**39S ribosomal protein L48, mitochondrial (MRPL48), Sus scrofa**

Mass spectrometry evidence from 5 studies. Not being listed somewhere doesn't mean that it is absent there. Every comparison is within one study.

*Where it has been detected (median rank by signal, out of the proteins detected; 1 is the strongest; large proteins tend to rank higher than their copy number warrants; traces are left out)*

- anterior pituitary cells: rank 1600 of 6400 (1 study)
- left ventricle: rank 2500 of 5000 (1 study)
- right ventricle: rank 2900 of 5000 (1 study)
- left atrium: rank 3500 of 5200 (1 study)
- right atrium: rank 3500 of 5200 (1 study)
- pancreas: rank 3900 of 6000 (1 study)
- pituitary gland: rank 4200 of 6400 (1 study)
- pancreatic ductal organoids: rank 5000 of 8300 (1 study)